# Solute carrier family 5 member 5 (SLC5A5), Canis lupus [E2RMU7]

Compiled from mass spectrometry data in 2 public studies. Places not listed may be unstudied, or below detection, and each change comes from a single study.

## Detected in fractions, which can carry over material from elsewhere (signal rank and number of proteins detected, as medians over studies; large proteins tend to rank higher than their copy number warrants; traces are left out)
  cerebrospinal fluid, SEC fraction 4: #130 of 1100 (1 study)
  cerebrospinal fluid, SEC fraction 5: #300 of 1200 (1 study)

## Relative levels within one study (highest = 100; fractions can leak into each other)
  fractions of cerebrospinal fluid: extracellular vesicles 100, SEC fraction 4 20, SEC fraction 5 5, depleted of abundant proteins 2, down to whole 1

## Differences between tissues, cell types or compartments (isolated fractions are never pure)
  pooled cerebrospinal fluid from dogs | SEC fraction 3 (EV-enriched) vs intact CSF | 130-fold higher (n=3)
  pooled cerebrospinal fluid from dogs | SEC fraction 3 vs SEC fraction 5 | 17-fold higher (n=3)
  gastrointestinal mucus from dogs | duodenum vs stomach | quantified only in Stomach (n=2)